TIAL1 – TIA1 cytotoxic granule associated RNA binding protein like 1 in Canis lupus

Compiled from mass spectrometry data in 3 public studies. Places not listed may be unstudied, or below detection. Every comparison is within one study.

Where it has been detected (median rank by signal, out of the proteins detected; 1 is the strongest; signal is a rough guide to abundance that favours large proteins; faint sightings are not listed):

- MDCK cells (Canis lupus familiaris with Influenza A virus) [#620 of 1300 (1 study)]
- endothelial colony-forming cells [#1500 of 7200 (1 study)]
- SI-6 cells (Canis lupus familiaris with Influenza A virus) [#690 of 1300 (1 study)]

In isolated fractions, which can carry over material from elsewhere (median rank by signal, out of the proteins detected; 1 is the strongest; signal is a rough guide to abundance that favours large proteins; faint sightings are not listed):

- dog uterine stromal cells, extracellular vesicles [#610 of 2200 (1 study)]